Title: Protein abundance in wild-type Saccharomyces cerevisiae grown on ethanol (rows 1–331 of 4303)

Whole-cell lysates of wild-type baker's yeast grown in rich medium with ethanol as the carbon source (YPE) were digested and measured by label-free data-independent acquisition. On ethanol, yeast relies on respiration and gluconeogenesis rather than fermentation of glucose.

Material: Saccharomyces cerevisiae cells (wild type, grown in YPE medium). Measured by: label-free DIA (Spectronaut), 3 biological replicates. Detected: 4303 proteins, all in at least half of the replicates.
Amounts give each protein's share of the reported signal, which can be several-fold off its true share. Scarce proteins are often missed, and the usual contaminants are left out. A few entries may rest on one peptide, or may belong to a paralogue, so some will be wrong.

1. TDH1; 61000 ppm
2. TEF1; 29000 ppm
3. HSP26; 18000 ppm
4. ADH1; 16000 ppm
5. EIS1; 15000 ppm
6. ENO2; 14000 ppm
7. PGK1; 12000 ppm
8. TDH2; 12000 ppm
9. SSA2; 11000 ppm
10. PDC1; 10000 ppm
11. GPM1; 9400 ppm
12. POR1; 8700 ppm
13. CDC19; 8500 ppm
14. TSL1; 8400 ppm
15. TDH3; 7200 ppm
16. FBA1; 6300 ppm
17. CPR1; 6300 ppm
18. ENO1; 6200 ppm
19. RPS1B; 6000 ppm
20. PET9; 5600 ppm
21. TPI1; 5000 ppm
22. HSP12; 5000 ppm
23. HSP82; 4800 ppm
24. ZEO1; 4500 ppm
25. RPS27A/RPS27B; 4300 ppm
26. SSB1; 4300 ppm
27. SOD1; 4200 ppm
28. RPL12A/RPL12B; 4200 ppm
29. SSA1; 4200 ppm
30. ATP1; 4200 ppm
31. HEF3; 4100 ppm
32. RPL5; 4000 ppm
33. ALD6; 3800 ppm
34. ACT1; 3800 ppm
35. TSA1; 3700 ppm
36. RPS24A/RPS24B; 3500 ppm
37. RPL4A; 3500 ppm
38. PCK1; 3500 ppm
39. RPL8B; 3500 ppm
40. EFT1; 3500 ppm
41. FPR1; 3400 ppm
42. RPS4A/RPS4B; 3400 ppm
43. RPS19A/RPS19B; 3400 ppm
44. HTA1/HTA2; 3300 ppm
45. RPP2B; 3300 ppm
46. RPL26B; 3200 ppm
47. RPL2A/RPL2B; 3100 ppm
48. ATP2; 3100 ppm
49. ADH2; 3100 ppm
50. PMA1; 3100 ppm
51. RPS6A/RPS6B; 3000 ppm
52. RPL3; 3000 ppm
53. RPS16A/RPS16B; 3000 ppm
54. RPS17A/RPS17B; 2800 ppm
55. SSC1; 2800 ppm
56. HCS1; 2800 ppm
57. HYP2; 2700 ppm
58. RPS28B/RPS28A; 2700 ppm
59. RPL18A/RPL18B; 2700 ppm
60. RPS15; 2700 ppm
61. HTB2; 2700 ppm
62. RPS18A/RPS18B; 2700 ppm
63. RPS21A; 2700 ppm
64. RPS3; 2600 ppm
65. RPL36B; 2600 ppm
66. RPL16B; 2600 ppm
67. TIF1; 2600 ppm
68. RPS12; 2600 ppm
69. RPS5; 2600 ppm
70. RPP2A; 2500 ppm
71. RPS2; 2500 ppm
72. RPL38; 2500 ppm
73. RPL19A/RPL19B; 2400 ppm
74. RPL4B; 2400 ppm
75. RPS9A; 2400 ppm
76. SWP1; 2300 ppm
77. RPS14A; 2300 ppm
78. PGI1; 2300 ppm
79. RPL7A; 2200 ppm
80. RPS11A/RPS11B; 2200 ppm
81. ALD4; 2200 ppm
82. HSP10; 2200 ppm
83. RPL34B/RPL34A; 2200 ppm
84. RPL10; 2200 ppm
85. RPP0; 2200 ppm
86. PSA1; 2200 ppm
87. EFB1; 2100 ppm
88. RPS31; 2100 ppm
89. RPL1A/RPL1B; 2100 ppm
90. YEF3; 2100 ppm
91. RPL32; 2100 ppm
92. RPS0A; 2100 ppm
93. ILV5; 2100 ppm
94. RPL15A; 2100 ppm
95. RPS26A; 2100 ppm
96. LSP1; 2000 ppm
97. TRX2; 2000 ppm
98. BMH1; 2000 ppm
99. ICL1; 1900 ppm
100. RPL13B/RPL13A; 1900 ppm
101. RPL20A/RPL20B; 1900 ppm
102. RPL17A; 1900 ppm
103. RPL27A/RPL27B; 1900 ppm
104. MDH1; 1900 ppm
105. RPL35A/RPL35B; 1900 ppm
106. ECM10; 1900 ppm
107. RPL14A; 1800 ppm
108. RPS8A/RPS8B; 1800 ppm
109. RPS25B/RPS25A; 1700 ppm
110. RPL11A/RPL11B; 1700 ppm
111. HXK2; 1700 ppm
112. RPL25; 1700 ppm
113. RPL33A; 1700 ppm
114. IPP1; 1700 ppm
115. RPL21B; 1700 ppm
116. MMF1; 1700 ppm
117. HSP104; 1600 ppm
118. TEF4; 1600 ppm
119. PBI2; 1600 ppm
120. SBP1; 1600 ppm
121. ADK1; 1600 ppm
122. RPL28; 1600 ppm
123. MLS1; 1600 ppm
124. RPS13; 1600 ppm
125. HXT7; 1600 ppm
126. RPS20; 1600 ppm
127. SRP72; 1600 ppm
128. RPL6B; 1500 ppm
129. DPS1; 1500 ppm
130. RPS7B; 1500 ppm
131. ACH1; 1500 ppm
132. STM1; 1500 ppm
133. GLK1; 1500 ppm
134. OM45; 1500 ppm
135. RPS23A/RPS23B; 1500 ppm
136. GLG2; 1500 ppm
137. HSP60; 1500 ppm
138. HHF1; 1400 ppm
139. RPS10B/RPS10A; 1400 ppm
140. BGL2; 1400 ppm
141. PYC2; 1400 ppm
142. SSE1; 1400 ppm
143. PIL1; 1400 ppm
144. ATP4; 1400 ppm
145. YGP1; 1300 ppm
146. SEC26; 1300 ppm
147. ATP5; 1300 ppm
148. MBF1; 1300 ppm
149. RPL24B; 1300 ppm
150. RPP1A; 1300 ppm
151. RRP15; 1300 ppm
152. RPS21B; 1200 ppm
153. APE3; 1200 ppm
154. CIT2; 1200 ppm
155. ATP14; 1200 ppm
156. COF1; 1200 ppm
157. TMA19; 1200 ppm
158. SHM2; 1200 ppm
159. FAS1; 1200 ppm
160. RPL31B; 1200 ppm
161. RPL6A; 1200 ppm
162. RPL9A; 1200 ppm
163. HSC82; 1200 ppm
164. SSZ1; 1200 ppm
165. GRX1; 1200 ppm
166. NQM1; 1200 ppm
167. PGM2; 1100 ppm
168. CBC2; 1100 ppm
169. CIT1; 1100 ppm
170. ACC1; 1100 ppm
171. RPL17B; 1100 ppm
172. ARO7; 1100 ppm
173. ECM33; 1100 ppm
174. OLA1; 1100 ppm
175. RPS22A/RPS22B; 1100 ppm
176. IDH1; 1100 ppm
177. SAH1; 1100 ppm
178. GAS1; 1100 ppm
179. SEC31; 1100 ppm
180. RPL23A/RPL23B; 1000 ppm
181. DPH1; 1000 ppm
182. INA22; 1000 ppm
183. VAM10; 1000 ppm
184. SSS1; 1000 ppm
185. VMA1; 1000 ppm
186. YHB1; 1000 ppm
187. KGD1; 1000 ppm
188. BLM10; 1000 ppm
189. CTM1; 1000 ppm
190. EGD2; 980 ppm
191. TAL1; 980 ppm
192. LPD1; 980 ppm
193. ARO9; 960 ppm
194. RPL30; 950 ppm
195. RPS7A; 950 ppm
196. ARC1; 940 ppm
197. RRP5; 930 ppm
198. PRX1; 930 ppm
199. URA2; 930 ppm
200. WTM1; 920 ppm
201. COX4; 920 ppm
202. RTN1; 920 ppm
203. PIM1; 920 ppm
204. CAM1; 900 ppm
205. QCR2; 890 ppm
206. ATP17; 890 ppm
207. GSP1; 880 ppm
208. CDC48; 880 ppm
209. DUG1; 880 ppm
210. IDP3; 860 ppm
211. RPS1A; 850 ppm
212. OYE2; 850 ppm
213. PDB1; 850 ppm
214. EGD1; 850 ppm
215. SPE3; 850 ppm
216. FBP1; 840 ppm
217. CMD1; 840 ppm
218. RNR2; 840 ppm
219. RPL26A; 830 ppm
220. HSP78; 830 ppm
221. FAS2; 820 ppm
222. ASC1; 810 ppm
223. YCP4; 800 ppm
224. FUM1; 800 ppm
225. NOP1; 800 ppm
226. ERG20; 790 ppm
227. SCP160; 790 ppm
228. SAM1; 790 ppm
229. SUI3; 790 ppm
230. RPL7B; 790 ppm
231. NTF2; 780 ppm
232. MRH1; 770 ppm
233. SCS2; 770 ppm
234. MET6; 770 ppm
235. BAT1; 770 ppm
236. ZPR1; 770 ppm
237. SSB2; 770 ppm
238. RNR4; 770 ppm
239. RPB3; 760 ppm
240. IDH2; 750 ppm
241. ACS2; 750 ppm
242. TKL1; 750 ppm
243. TCB1; 740 ppm
244. YDR341C; 740 ppm
245. VMA10; 740 ppm
246. AHP1; 740 ppm
247. LEU4; 730 ppm
248. PEP4; 730 ppm
249. UBA1; 730 ppm
250. ABP1; 720 ppm
251. RPL37B; 720 ppm
252. CHC1; 720 ppm
253. GPD1; 720 ppm
254. GDH3; 720 ppm
255. SEC53; 720 ppm
256. VMA2; 720 ppm
257. HHT1; 710 ppm
258. YPR010C-A; 700 ppm
259. GLT1; 700 ppm
260. CYT1; 700 ppm
261. ALA1; 700 ppm
262. RDL1; 690 ppm
263. ARF1; 690 ppm
264. UGP1; 690 ppm
265. TPS1; 690 ppm
266. TPS2; 690 ppm
267. PYC1; 690 ppm
268. SAC6; 680 ppm
269. GND1; 680 ppm
270. SMT3; 670 ppm
271. KAR2; 670 ppm
272. RPS0B; 670 ppm
273. LAT1; 670 ppm
274. RPL24A; 670 ppm
275. BMH2; 660 ppm
276. TRX1; 660 ppm
277. RPS30A/RPS30B; 650 ppm
278. RPL8A; 650 ppm
279. SIS1; 650 ppm
280. ACO1; 650 ppm
281. VMA4; 650 ppm
282. GRS1; 650 ppm
283. SSE2; 640 ppm
284. COX6; 640 ppm
285. SEC14; 640 ppm
286. FRS1; 640 ppm
287. VOA1; 640 ppm
288. HOM6; 640 ppm
289. HYR1; 630 ppm
290. CDC60; 630 ppm
291. RPL31A; 630 ppm
292. PFK1; 620 ppm
293. SDH1; 620 ppm
294. ATP7; 600 ppm
295. SEC7; 600 ppm
296. SAR1; 600 ppm
297. URA1; 600 ppm
298. SEC4; 590 ppm
299. TPM1; 590 ppm
300. AIP1; 590 ppm
301. DLD1; 580 ppm
302. MRP8; 580 ppm
303. TY1B-ER1; 580 ppm
304. PAI3; 580 ppm
305. MCR1; 580 ppm
306. RPS26B; 570 ppm
307. RPS29B; 570 ppm
308. ARO8; 570 ppm
309. ADE3; 570 ppm
310. THR4; 570 ppm
311. RPL22A; 570 ppm
312. PDA1; 570 ppm
313. ADH3; 560 ppm
314. RGI1; 560 ppm
315. IGO2; 560 ppm
316. PIR1; 550 ppm
317. GUS1; 550 ppm
318. ADE57; 550 ppm
319. AAT2; 550 ppm
320. PDI1; 550 ppm
321. COR1; 550 ppm
322. IDP2; 550 ppm
323. RRP12; 540 ppm
324. RHO1; 540 ppm
325. PFK2; 540 ppm
326. INH1; 530 ppm
327. CAR1; 530 ppm
328. ACB1; 530 ppm
329. RPP1B; 530 ppm
330. KRS1; 530 ppm
331. SGT2; 530 ppm

Glycolytic and glucose-metabolism enzymes such as TDH1, ADH1, ENO2 and PGK1 lead the list, alongside translation elongation factors. Proteins typical of growth on a non-fermentable carbon source also rank high, among them the gluconeogenic enzyme PCK1 and the ethanol-oxidising ADH2, together with stress-associated HSP26, HSP12 and the trehalose synthase subunit TSL1.